== PSF1 DNA replication complex GINS protein PSF1 in Saccharomyces cerevisiae ==

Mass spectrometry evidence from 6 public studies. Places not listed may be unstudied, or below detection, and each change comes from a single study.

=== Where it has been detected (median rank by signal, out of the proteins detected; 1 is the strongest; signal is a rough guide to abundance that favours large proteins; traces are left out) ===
  cultured cells: rank 2300 of 3600 (5 studies, 1700 to 2500)

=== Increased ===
  chromatin fraction of alpha-factor G1-arrested Saccharomyces cerevisiae cells; Zeocin vs untreated, in wild-type cells: 1.3x (n=3)

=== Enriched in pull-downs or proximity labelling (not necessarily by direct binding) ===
  anti-GFP pull-downs from Saccharomyces cerevisiae cells; GFP-Psf2 pull-down vs untagged control, S phase: 1100x (n=3)
  anti-GFP pull-downs from Saccharomyces cerevisiae cells; GFP-Psf2 pull-down vs untagged control, hydroxyurea-arrested S phase: 7100x (n=3)